## Collimonas pratensis PMB3(1) proteome response to biotite in iron- and magnesium-depleted medium

Collimonas pratensis PMB3(1), a forest-soil bacterium that dissolves minerals through acidification and iron chelation, was grown for 20 h in glucose minimal medium lacking iron and magnesium, with or without biotite particles. Biotite is an iron- and magnesium-bearing mica, so besides offering a surface to colonise, it slowly releases the nutrients missing from the medium. Whole-cell proteomes of the two cultures were compared.

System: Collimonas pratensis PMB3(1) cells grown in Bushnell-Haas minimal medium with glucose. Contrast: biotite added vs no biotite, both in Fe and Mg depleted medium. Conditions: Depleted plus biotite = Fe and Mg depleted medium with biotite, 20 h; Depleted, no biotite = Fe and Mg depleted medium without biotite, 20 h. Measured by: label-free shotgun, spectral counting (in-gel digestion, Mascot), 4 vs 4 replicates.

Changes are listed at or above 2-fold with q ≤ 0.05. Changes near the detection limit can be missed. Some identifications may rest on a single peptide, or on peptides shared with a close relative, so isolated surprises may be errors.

Of 2827 proteins compared, 51 were higher and 25 lower in “Depleted plus biotite” than in “Depleted, no biotite”.

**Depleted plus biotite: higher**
ATP-dependent RNA helicase RhlE (COLLI_v1_260034): 19-fold, 4/4 agree; phosphomethylpyrimidine synthase (COLLI_v1_10008): 16-fold, 4/4 agree; putative D-alanine--poly(phosphoribitol) ligase (COLLI_v1_220058): 14-fold, 4/4 agree; 4-hydroxy-3-methylbut-2-en-1-yl diphosphate synthase (flavodoxin) (COLLI_v1_200153): 11-fold, 4/4 agree; lipoyl synthase (COLLI_v1_460111): 10-fold, 4/4 agree; Signal transduction histidine kinase CheA (COLLI_v1_10092): 8.1-fold, 4/4 agree; Glu/Leu/Phe/Val dehydrogenase family protein (COLLI_v1_220026): 8-fold, 4/4 agree; isopentenyl-adenosine A37 tRNA methylthiolase (COLLI_v1_680104): 7.6-fold, 4/4 agree; conserved protein of unknown function (COLLI_v1_640012): 7-fold, 4/4 agree; Metallophos domain-containing protein (COLLI_v1_200334): 6.5-fold, 4/4 agree; Dynamin family protein (COLLI_v1_500016): 6.4-fold, 4/4 agree; conserved protein of unknown function (COLLI_v1_200027): 5.8-fold, 4/4 agree; Urea ABC transporter, urea binding protein (COLLI_v1_130038): 5.8-fold, 4/4 agree; CmlA_N domain-containing protein (COLLI_v1_380002): 5.6-fold, 4/4 agree; Diaminopimelate decarboxylase (COLLI_v1_200033): 5-fold, 4/4 agree; alkyl hydroperoxide reductase, AhpF component (COLLI_v1_380024): 4.7-fold, 4/4 agree; RHS repeat-associated protein (COLLI_v1_270058): 4.5-fold, 4/4 agree; Alpha-ketoglutaric semialdehyde dehydrogenase 2 (COLLI_v1_200046): 4.3-fold, 4/4 agree; Ribonucleoside-diphosphate reductase subunit beta (COLLI_v1_540060): 3.9-fold, 4/4 agree.
putative membrane protein (COLLI_v1_200151): 3.7-fold, 4/4 agree; Aspartate carbamoyltransferase (COLLI_v1_380021): 3.7-fold, 4/4 agree; Indolepyruvate ferredoxin oxidoreductase, alpha and beta subunits / phenylalanine (COLLI_v1_460308): 3.7-fold, 4/4 agree; 1-hydroxy-2-methyl-2-(E)-butenyl 4-diphosphate reductase (COLLI_v1_270028): 3.5-fold, 4/4 agree; ATP-dependent Clp protease ATP-binding subunit ClpX (COLLI_v1_180058): 3.3-fold, 4/4 agree; sulfate adenylyltransferase subunit 1 (COLLI_v1_640007): 3.2-fold, 4/4 agree; Amino acid adenylation domain protein (COLLI_v1_200118): 3-fold, 4/4 agree; Diguanylate cyclase domain protein (COLLI_v1_200117): 3-fold, 4/4 agree; Lipid A export ATP-binding/permease protein MsbA (COLLI_v1_20088): 2.9-fold, 4/4 agree; DNA translocase FtsK 2 (COLLI_v1_140069): 2.8-fold, 4/4 agree; cobalamin-independent homocysteine transmethylase (COLLI_v1_240009): 2.6-fold, 4/4 agree; conserved protein of unknown function (COLLI_v1_200047): 2.5-fold, 4/4 agree; formyl-CoA transferase, NAD(P)-binding oxalate (COLLI_v1_200054): 2.4-fold, 4/4 agree; VgrG protein (COLLI_v1_270060): 2.3-fold, 4/4 agree; ATP-dependent zinc metalloprotease FtsH (COLLI_v1_170297): 2.2-fold, 4/4 agree; isocitrate lyase (COLLI_v1_220047): 2.2-fold, 4/4 agree.

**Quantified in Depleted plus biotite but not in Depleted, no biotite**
N-ethylmaleimide reductase (COLLI_v1_170079): 4/4 replicates; Rhs element Vgr family protein (COLLI_v1_400029): 4/4 replicates; conserved protein of unknown function (COLLI_v1_470013): 4/4 replicates; 2OG-Fe(II) oxygenase superfamily protein (COLLI_v1_420058): 4/4 replicates; tRNA synthetases class I family protein (COLLI_v1_420060): 4/4 replicates; Pyridine nucleotide-disulfide oxidoreductase family protein (COLLI_v1_420056): 4/4 replicates; collimomycin ? (COLLI_v1_200026): 4/4 replicates; Methyltransferase domain protein (COLLI_v1_200038): 4/4 replicates; VgrG protein (COLLI_v1_490148): 4/4 replicates; DNA polymerase III subunit alpha (COLLI_v1_20086): 4/4 replicates; 2-isopropylmalate synthase (COLLI_v1_240031): 4/4 replicates; Acyl-CoA dehydrogenase, C-terminal domain protein (COLLI_v1_200036): 4/4 replicates; 3-Oxoacyl-[acyl-carrier-(ACP)] synthase III C terminal family protein (COLLI_v1_200035): 4/4 replicates; biotin synthase (COLLI_v1_460028): 4/4 replicates; protein of unknown function (COLLI_v1_1100001): 4/4 replicates; chromosomal replication initiator protein DnaA (COLLI_v1_380070): 4/4 replicates.

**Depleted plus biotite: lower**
Tat (Twin-arginine translocation) pathway signal sequence domain protein (COLLI_v1_200232): 9.7-fold, 4/4 agree; Vault inter-alpha-trypsin domain protein (COLLI_v1_170244): 8.3-fold, 4/4 agree; conserved exported protein of unknown function (COLLI_v1_400083): 8.2-fold, 4/4 agree; Glycosyltransferase, WecB/TagA/CpsF family protein (COLLI_v1_140053): 5.7-fold, 4/4 agree; Bacterial OB fold family protein (COLLI_v1_70014): 5.6-fold, 4/4 agree; AhpC/TSA family protein (COLLI_v1_10067): 5-fold, 4/4 agree; Putative lipoprotein (COLLI_v1_110046): 4.4-fold, 4/4 agree; conserved exported protein of unknown function (COLLI_v1_460136): 3.9-fold, 4/4 agree; Capsule polysaccharide export protein (COLLI_v1_140044): 3.9-fold, 4/4 agree; SWIB/MDM2 domain protein (COLLI_v1_540068): 3.6-fold, 4/4 agree; Putative histone H1-like HC2 (COLLI_v1_200303): 3.5-fold, 4/4 agree; Histone H1-like nucleoHC2 family protein (COLLI_v1_540058): 3.4-fold, 4/4 agree; Adenylate cyclase (COLLI_v1_190114): 3-fold, 4/4 agree; conserved exported protein of unknown function (COLLI_v1_140040): 2.9-fold, 4/4 agree; 50S ribosomal subunit protein L29 (COLLI_v1_490011): 2.8-fold, 4/4 agree; 50S ribosomal subunit protein L24 (COLLI_v1_490014): 2.8-fold, 4/4 agree; conserved protein of unknown function (COLLI_v1_690041): 2.7-fold, 4/4 agree.
Phosphoglucomutase (COLLI_v1_140056): 2.3-fold, 4/4 agree; Glycine zipper 2TM domain protein (COLLI_v1_630021): 2.3-fold, 4/4 agree; 50S ribosomal subunit protein L17 (COLLI_v1_490029): 2.2-fold, 4/4 agree; Sporulation related domain protein (COLLI_v1_460005): 2.2-fold, 4/4 agree; DNA-binding protein HU-beta (COLLI_v1_400097): 2.1-fold, 4/4 agree; Peptidase M48 family protein (COLLI_v1_20202): 2-fold, 4/4 agree.

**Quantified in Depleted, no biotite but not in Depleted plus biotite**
Cytochrome C oxidase subunit II, periplasmic domain protein (COLLI_v1_200233): 4/4 replicates; Serine carboxypeptidase family protein (COLLI_v1_200384): 4/4 replicates.

Several enzymes that depend on iron-sulfur clusters are higher with biotite: the isoprenoid enzymes IspG and IspH, lipoyl synthase, the thiamine enzyme ThiC and the tRNA methylthiolase MiaB, consistent with iron becoming available from the mineral. The chemotaxis kinase CheA and a diguanylate cyclase also rise, and proteins of a neighbouring biosynthetic cluster, including one annotated for collimomycin, appear only with biotite. Histone H1-like DNA-binding proteins, HU-beta and some large-subunit ribosomal proteins are lower; because biotite releases iron and magnesium, the comparison mixes mineral contact with nutrient supply.